# Pla2g15 (Lysosomal phospholipase A and acyltransferase), Rattus norvegicus [Q675A5]

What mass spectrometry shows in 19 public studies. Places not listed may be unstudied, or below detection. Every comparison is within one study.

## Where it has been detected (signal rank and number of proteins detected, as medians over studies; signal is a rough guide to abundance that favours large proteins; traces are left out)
urine — #670 of 1900 (1 study)
NR8383 macrophages — #580 of 1300 (1 study)
NR8383 cells — #1300 of 3700 (2 studies, 870 to 1700)
bone marrow mesenchymal stromal cells — #2200 of 7300 (1 study)
PC12 cells — #2000 of 3900 (1 study)
lung — #2600 of 6400 (2 studies, 1400 to 3800)
kidney — #3800 of 7600 (2 studies, 2700 to 5000)
heart primordium — #4100 of 7200 (1 study)
glomerulus — #3800 of 6200 (1 study)
hippocampus — #5200 of 8500 (2 studies)
neurointermediate lobe of pituitary — #5400 of 7800 (1 study)
INS-1E cells — #7000 of 10000 (1 study)

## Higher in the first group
neonatal rat ventricular myocytes in culture | Tbx18 transduction vs GFP transduction | 1.3× (n=5)
primary cells from DMBA-induced mammary tumours of female Wistar rats, expanded in culture | 3D spheroid culture vs 2D monolayer culture | 2.2× (n=5)

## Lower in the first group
angiotumoroids of primary rat breast tumor cells co-cultured with adipose-derived microvascular fragments in low-attachment culture vs spheroids of rat adipose-derived microvascular fragments grown in low-attachment culture | angiotumoroid (tumor cells plus microvascular fragments) vs microvascular fragment spheroid | 1.8× (n=4)
membrane-enriched fraction of rat L6 myoblast cell line differentiated into myotubes | 7-day myotubes vs undifferentiated myoblasts | 1.5× (n=3)

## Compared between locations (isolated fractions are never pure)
Rattus norvegicus | kidney vs lung | 4.2× lower (n=8, technical repeats)